Title: Rattus norvegicus Glucosaminyl-phosphatidylinositol-acyltransferase PIGW (Pigw)

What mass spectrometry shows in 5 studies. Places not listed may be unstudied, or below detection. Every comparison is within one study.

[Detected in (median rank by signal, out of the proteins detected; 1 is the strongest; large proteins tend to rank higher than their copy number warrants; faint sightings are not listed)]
• right atrium; rank 2300 of 5700 (1 study)
• left atrium; rank 2400 of 5600 (1 study)
• prostate; rank 2300 of 3900 (1 study)
• right ventricle; rank 2800 of 5300 (1 study)
• INS-1E cells; rank 4800 of 10000 (1 study)
• NR8383 cells; rank 3900 of 6000 (1 study)

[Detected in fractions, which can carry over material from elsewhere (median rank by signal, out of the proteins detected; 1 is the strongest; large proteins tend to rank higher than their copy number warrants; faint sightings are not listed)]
• INS-1E cells, membranes; rank 2200 of 9300 (1 study)

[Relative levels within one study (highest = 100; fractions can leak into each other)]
• fractions of INS-1E cells: membranes 100, whole 28, nucleus 14

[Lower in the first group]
• 7-day myotubes vs undifferentiated myoblasts [membrane-enriched fraction of rat L6 myoblast cell line differentiated into myotubes]: 1.4-fold (n=3)

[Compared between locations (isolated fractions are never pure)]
• membrane fraction vs total lysate [Rattus norvegicus INS-1E cells]: 2.8-fold higher (n=3)
• nucleus vs total lysate [Rattus norvegicus INS-1E cells]: 2-fold lower (n=3)